**Pseudomonas putida aldB-II – Aldehyde dehydrogenase**

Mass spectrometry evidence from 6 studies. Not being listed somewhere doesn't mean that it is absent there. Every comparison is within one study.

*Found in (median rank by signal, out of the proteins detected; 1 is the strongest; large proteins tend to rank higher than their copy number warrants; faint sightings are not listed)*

- cultured cells  rank 270 of 2100 (6 studies, 25 to 810)

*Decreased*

- isoprenol vs no isoprenol [Pseudomonas putida KT2440 strain HGL0496 cultured in M9 glucose medium]: 9.5x (n=3)
- isoprenol vs no isoprenol [Pseudomonas putida KT2440 strain HGL0500 cultured in M9 glucose medium]: 21x (n=3)
- isoprenol vs no isoprenol [Pseudomonas putida KT2440 strain HGL0638 cultured in M9 glucose medium]: 6x (n=3)
- isoprenol vs no isoprenol [Pseudomonas putida KT2440 strain HGL0640 cultured in M9 glucose medium]: 2.5x (n=3)
- CRISPRi PP_0368+PP_0437 vs control strain [Pseudomonas putida KT2440 CRISPRi strains engineered for isoprenol production]: 140x (n=3)
- CRISPRi PP_0368+PP_0528+PP_0812 vs control strain [Pseudomonas putida KT2440 CRISPRi strains engineered for isoprenol production]: 2.7x (n=3)
- CRISPRi PP_0368+PP_0751+PP_0812+PP_0815 vs control strain [Pseudomonas putida KT2440 CRISPRi strains engineered for isoprenol production]: 14x (n=3)
- CRISPRi PP_0368+PP_0751+PP_0812 vs control strain [Pseudomonas putida KT2440 CRISPRi strains engineered for isoprenol production]: 66x (n=3); this study has 20 more such comparisons
- CRISPRi array targeting PP_0368, PP_0528, PP_0751, PP_0815 vs control strain [Pseudomonas putida KT2440 engineered strains for isoprenol production]: 1.8x (n=3)
- acetate vs glucose as sole carbon source [rhamnolipid-producing Pseudomonas putida JAG1 (KT2440 derivative) cells grown in M9 mineral medium]: 1.9x (n=5)

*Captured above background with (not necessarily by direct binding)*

- PQQ6 probe vs native PQQ [Pseudomonas putida KT2440 cells labeled in situ and enriched on streptavidin]: 2.5x (n=4)